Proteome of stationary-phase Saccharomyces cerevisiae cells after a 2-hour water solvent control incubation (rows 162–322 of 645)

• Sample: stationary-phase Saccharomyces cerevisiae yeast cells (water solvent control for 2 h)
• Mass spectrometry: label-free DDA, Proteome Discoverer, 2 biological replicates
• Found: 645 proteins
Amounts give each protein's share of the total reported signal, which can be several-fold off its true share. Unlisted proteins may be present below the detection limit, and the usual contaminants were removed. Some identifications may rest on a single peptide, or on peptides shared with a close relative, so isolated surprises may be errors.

• Protein ZEO1 (ZEO1) [Q08245] [800 ppm]
• Reticulon-like protein 1 (RTN1) [Q04947] [760 ppm]
• Acetyl-CoA acetyltransferase (ERG10) [P41338] [760 ppm]
• ATP-dependent molecular chaperone HSC82 (HSC82) [P15108] [750 ppm]
• Small ribosomal subunit protein eS7B (RPS7B) [P48164] [750 ppm]
• Nicotinamidase (PNC1) [P53184] [750 ppm]
• Histone H2B.1 (HTB1) [P02293] [730 ppm]
• Large ribosomal subunit protein eL27A (RPL27A) [P0C2H6] [720 ppm]
• Small ribosomal subunit protein uS4B (RPS9B) [P05755] [720 ppm]
• Glutathione peroxidase-like peroxiredoxin HYR1 (HYR1) [P40581] [710 ppm]
• Large ribosomal subunit protein eL38 (RPL38) [P49167] [710 ppm]
• Heat shock protein 42 (HSP42) [Q12329] [700 ppm]
• Succinate dehydrogenase [ubiquinone] iron-sulfur subunit, mitochondrial (SDH2) [P21801] [690 ppm]
• 10 kDa heat shock protein, mitochondrial (HSP10) [P38910] [690 ppm]
• Obg-like ATPase 1 (OLA1) [P38219] [670 ppm]
• Mitochondrial import inner membrane translocase subunit TIM9 (TIM9) [O74700] [670 ppm]
• GTP-binding nuclear protein GSP2/CNR2 (GSP2) [P32836] [650 ppm]
• Dihydrolipoyl dehydrogenase, mitochondrial (LPD1) [P09624] [630 ppm]
• UTP--glucose-1-phosphate uridylyltransferase (UGP1) [P32861] [630 ppm]
• Large ribosomal subunit protein eL39 (RPL39) [P04650] [630 ppm]
• Ubiquitin-like protein SMT3 (SMT3) [Q12306] [620 ppm]
• Catalase T (CTT1) [A6ZV70] [600 ppm]
• Homoserine dehydrogenase (HOM6) [P31116] [600 ppm]
• Small ribosomal subunit protein uS7 (RPS5) [P26783] [600 ppm]
• Isocitrate dehydrogenase [NADP] cytoplasmic (IDP2) [P41939] [590 ppm]
• Large ribosomal subunit protein uL30A (RPL7A) [P05737] [590 ppm]
• Multiprotein-bridging factor 1 (MBF1) [O14467] [590 ppm]
• Serine--tRNA ligase, cytoplasmic (SES1) [P07284] [590 ppm]
• Large ribosomal subunit protein eL18A (RPL18A) [P0CX49] [580 ppm]
• Small ribosomal subunit protein eS4A (RPS4A) [P0CX35] [580 ppm]
• Large ribosomal subunit protein uL13B (RPL16B) [P26785] [570 ppm]
• NADPH-dependent alpha-keto amide reductase (YDL124W) [Q07551] [570 ppm]
• Protoplast secreted protein 2 (PST2) [Q12335] [560 ppm]
• Glyoxalase I (GLO1) [P50107] [560 ppm]
• Cys-Gly metallodipeptidase DUG1 (DUG1) [P43616] [550 ppm]
• Transketolase 2 (TKL2) [P33315] [540 ppm]
• Fumarate hydratase, mitochondrial (FUM1) [P08417] [540 ppm]
• Transaldolase NQM1 (NQM1) [P53228] [540 ppm]
• Small ribosomal subunit protein uS9B (RPS16B) [P0CX52] [530 ppm]
• Acetolactate synthase small subunit, mitochondrial (ILV6) [P25605] [530 ppm]
• Adenosine 5'-monophosphoramidase HNT1 (HNT1) [Q04344] [530 ppm]
• NADPH dehydrogenase 2 (OYE2) [Q03558] [520 ppm]
• Peptidyl-prolyl cis-trans isomerase C, mitochondrial (CPR3) [P25719] [500 ppm]
• Transketolase 1 (TKL1) [P23254] [480 ppm]
• Small ribosomal subunit protein eS1B (RPS1B) [P23248] [480 ppm]
• Ubiquitin-ribosomal protein eS31 fusion protein (RPS31) [P05759] [480 ppm]
• Large ribosomal subunit protein uL18 (RPL5) [P26321] [470 ppm]
• 5-methyltetrahydropteroyltriglutamate--homocysteine methyltransferase (MET6) [P05694] [470 ppm]
• Nuclear mRNA export protein SAC3 (SAC3) [P46674] [470 ppm]
• Small ribosomal subunit protein uS5 (RPS2) [P25443] [460 ppm]
• Succinate--CoA ligase [ADP-forming] subunit beta, mitochondrial (LSC2) [P53312] [450 ppm]
• D-arabinose dehydrogenase [NAD(P)+] heavy chain (ARA1) [P38115] [450 ppm]
• Small ribosomal subunit protein eS10B (RPS10B) [P46784] [450 ppm]
• ATP synthase subunit 5, mitochondrial (ATP5) [P09457] [440 ppm]
• ATP synthase subunit d, mitochondrial (ATP7) [P30902] [440 ppm]
• 2-oxoglutarate dehydrogenase, mitochondrial (KGD1) [P20967] [440 ppm]
• Cytochrome c oxidase subunit 12, mitochondrial (COX12) [Q01519] [440 ppm]
• Glycine--tRNA ligase 1, mitochondrial (GRS1) [P38088] [430 ppm]
• Inosine-5'-monophosphate dehydrogenase 3 (IMD3) [P50095] [430 ppm]
• Glycerol-3-phosphate dehydrogenase [NAD(+)] 1 (GPD1) [Q00055] [430 ppm]
• V-type proton ATPase subunit G (VMA10) [P48836] [430 ppm]
• Cystathionine beta-synthase (CYS4) [P32582] [430 ppm]
• Small ribosomal subunit protein uS15 (RPS13) [P05756] [430 ppm]
• Large ribosomal subunit protein eL37A (RPL37A) [P49166] [430 ppm]
• Malate dehydrogenase, cytoplasmic (MDH2) [P22133] [420 ppm]
• Small ribosomal subunit protein eS30B (RPS30B) [P0CX34] [420 ppm]
• Cytochrome c oxidase subunit 6, mitochondrial (COX6) [P00427] [410 ppm]
• Eukaryotic translation initiation factor eIF-1 (SUI1) [P32911] [400 ppm]
• Plasma membrane ATPase 2 (PMA2) [P19657] [400 ppm]
• Large ribosomal subunit protein eL20B (RPL20B) [P0CX24] [400 ppm]
• Protein MMF1, mitochondrial (MMF1) [P40185] [400 ppm]
• Large ribosomal subunit protein P1B (RPP1B) [P10622] [390 ppm]
• Uncharacterized protein YNL195C (YNL195C) [P40168] [390 ppm]
• S-adenosylmethionine synthase 2 (SAM2) [P19358] [380 ppm]
• ADP,ATP carrier protein 2 (PET9) [P18239] [380 ppm]
• Uncharacterized protein YNL208W (YNL208W) [P40159] [370 ppm]
• Mitochondrial import inner membrane translocase subunit TIM10 (TIM10) [P87108] [370 ppm]
• Homocitrate synthase, mitochondrial (LYS21) [Q12122] [360 ppm]
• Succinate--CoA ligase [ADP-forming] subunit alpha, mitochondrial (LSC1) [P53598] [360 ppm]
• Ribosome-associated complex subunit SSZ1 (SSZ1) [P38788] [360 ppm]
• UPF0659 protein YMR090W (YMR090W) [Q04304] [350 ppm]
• Magnesium-activated aldehyde dehydrogenase, cytosolic (ALD6) [P54115] [350 ppm]
• ARS-binding factor 2, mitochondrial (ABF2) [Q02486] [350 ppm]
• Thioredoxin reductase 1 (TRR1) [P29509] [350 ppm]
• NADP-specific glutamate dehydrogenase 2 (GDH3) [P39708] [350 ppm]
• Large ribosomal subunit protein uL6A (RPL9A) [P05738] [340 ppm]
• Proteasome subunit alpha type-5 (PUP2) [P32379] [340 ppm]
• Mannose-6-phosphate isomerase (PMI40) [P29952] [330 ppm]
• cAMP-dependent protein kinase regulatory subunit (BCY1) [P07278] [330 ppm]
• Cell wall mannoprotein PST1 (PST1) [A6ZY20] [330 ppm]
• Stationary phase-expressed protein 1 (SPG1) [B3LI04] [330 ppm]
• Threonine synthase (THR4) [P16120] [320 ppm]
• Histidine biosynthesis trifunctional protein (HIS4) [P00815] [320 ppm]
• V-type proton ATPase subunit E (VMA4) [P22203] [320 ppm]
• Fumarate reductase 1 (FRD1) [P32614] [320 ppm]
• Thioredoxin-3, mitochondrial (TRX3) [P25372] [310 ppm]
• Adenylosuccinate lyase (ADE13) [Q05911] [310 ppm]
• Large ribosomal subunit protein uL1A (RPL1A) [P0CX43] [300 ppm]
• Protein HMF1 (HMF1) [P40037] [300 ppm]
• Nascent polypeptide-associated complex subunit beta-1 (EGD1) [Q02642] [300 ppm]
• Aldehyde dehydrogenase [NAD(P)+] 2 (ALD3) [P54114] [290 ppm]
• Peptidyl-prolyl cis-trans isomerase CPR6 (CPR6) [P53691] [290 ppm]
• Actin-binding protein (ABP1) [P15891] [290 ppm]
• Vacuolar aminopeptidase 1 (APE1) [P14904] [280 ppm]
• NADP-dependent 3-hydroxy acid dehydrogenase (YMR226C) [Q05016] [280 ppm]
• Single-stranded nucleic acid-binding protein (SBP1) [P10080] [280 ppm]
• Acyl-CoA-binding protein (ACB1) [P31787] [280 ppm]
• Eukaryotic translation initiation factor 4B (TIF3) [P34167] [280 ppm]
• Copper metallothionein 1-2 (CUP1-2) [P0CX81] [270 ppm]
• 3,4-dihydroxy-2-butanone 4-phosphate synthase (RIB3) [Q99258] [270 ppm]
• Bifunctional purine biosynthesis protein ADE16 (ADE16) [P54113] [270 ppm]
• Cytochrome b-c1 complex subunit 1, mitochondrial (COR1) [P07256] [270 ppm]
• Rab GDP-dissociation inhibitor (GDI1) [P39958] [270 ppm]
• ADP-ribose pyrophosphatase (YSA1) [Q01976] [270 ppm]
• Large ribosomal subunit protein uL22B (RPL17B) [P46990] [260 ppm]
• Dihydrolipoyllysine-residue acetyltransferase component of pyruvate dehydrogenase complex, mitochondrial (LAT1) [P12695] [260 ppm]
• Enoyl-[acyl-carrier-protein] reductase, mitochondrial (ETR1) [P38071] [260 ppm]
• Peptidyl-prolyl cis-trans isomerase (FPR3) [P38911] [250 ppm]
• Heat shock protein homolog SSE2 (SSE2) [P32590] [250 ppm]
• Serine/arginine (SR)-type shuttling mRNA binding protein NPL3 (NPL3) [Q01560] [250 ppm]
• Single-stranded DNA-binding protein RIM1, mitochondrial (RIM1) [P32445] [250 ppm]
• Sporulation-specific wall maturation protein (SPS100) [P13130] [240 ppm]
• ATP-dependent 6-phosphofructokinase subunit beta (PFK2) [P16862] [240 ppm]
• Cerevisin (PRB1) [P09232] [240 ppm]
• Monothiol glutaredoxin-5, mitochondrial (GRX5) [Q02784] [240 ppm]
• Flavohemoprotein (YHB1) [P39676] [240 ppm]
• Glyceraldehyde-3-phosphate dehydrogenase 2 (TDH2) [P00358] [240 ppm]
• Large ribosomal subunit protein eL33A (RPL33A) [P05744] [240 ppm]
• rRNA 2'-O-methyltransferase fibrillarin (NOP1) [P15646] [230 ppm]
• Cytochrome b-c1 complex subunit Rieske, mitochondrial (RIP1) [P08067] [230 ppm]
• Aminopeptidase Y (APE3) [P37302] [230 ppm]
• Cytochrome c isoform 1 (CYC1) [P00044] [230 ppm]
• Suppressor of kinetochore protein 1 (SKP1) [P52286] [220 ppm]
• Large ribosomal subunit protein uL24A (RPL26A) [P05743] [220 ppm]
• NADH-cytochrome b5 reductase 2 (MCR1) [A6ZZH2] [220 ppm]
• Guanylate kinase (GUK1) [P15454] [220 ppm]
• Small ribosomal subunit protein eS21A (RPS21A) [P0C0V8] [210 ppm]
• Cytochrome c oxidase subunit 4, mitochondrial (COX4) [P04037] [210 ppm]
• Dihydroxyacetone kinase 1 (DAK1) [P54838] [210 ppm]
• Porphobilinogen deaminase (HEM3) [P28789] [210 ppm]
• ATP synthase subunit 4, mitochondrial (ATP4) [P05626] [200 ppm]
• Tubulin-specific chaperone A (RBL2) [P48606] [200 ppm]
• Endoplasmic reticulum chaperone BiP (KAR2) [P16474] [200 ppm]
• ATPase-stabilizing factor 15 kDa protein (STF2) [P16965] [200 ppm]
• Translation machinery-associated protein 17 (TMA17) [Q12513] [200 ppm]
• Large ribosomal subunit protein eL6A (RPL6A) [Q02326] [190 ppm]
• Transaldolase (TAL1) [P15019] [190 ppm]
• Eisosome protein 1 (EIS1) [C7GL88] [190 ppm]
• Eukaryotic translation initiation factor 4E (CDC33) [P07260] [190 ppm]
• Proteasome subunit alpha type-4 (PRE6) [P40303] [190 ppm]
• Alcohol dehydrogenase 3, mitochondrial (ADH3) [P07246] [190 ppm]
• Large ribosomal subunit protein eL24B (RPL24B) [P24000] [190 ppm]
• Alpha-mannosidase (AMS1) [P22855] [180 ppm]
• 13 kDa ribonucleoprotein-associated protein (SNU13) [P39990] [180 ppm]
• Aminomethyltransferase, mitochondrial (GCV1) [P48015] [180 ppm]
• Tropomyosin-1 (TPM1) [P17536] [180 ppm]
• Serine hydroxymethyltransferase, mitochondrial (SHM1) [P37292] [180 ppm]
• Asparagine synthetase [glutamine-hydrolyzing] 1 (ASN1) [P49089] [180 ppm]
• Heat shock protein SSA4 (SSA4) [P22202] [180 ppm]
• Translation machinery-associated protein 10 (TMA10) [Q06177] [180 ppm]
• Elongation factor Tu, mitochondrial (TUF1) [P02992] [180 ppm]